## 4-Hydroxybenzenesulfonic acid

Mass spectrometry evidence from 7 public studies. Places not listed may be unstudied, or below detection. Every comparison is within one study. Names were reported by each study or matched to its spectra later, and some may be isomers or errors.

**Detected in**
- blood serum (Canis lupus familiaris); 1 study
- blood serum (Homo sapiens); 1 study
- IMR-90 cells (Homo sapiens); 1 study
- embryonic liver (Mus musculus); 1 study
- embryonic cerebrospinal fluid (Mus musculus); 1 study
- blood serum (Mus musculus); 1 study
- liver (Mus musculus); 1 study
- urine (Rattus norvegicus); 1 study
- blood plasma (Rattus norvegicus); 1 study

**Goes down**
- diabetic vs healthy, both fed, in serum of pet dogs: 5.9x (n=6)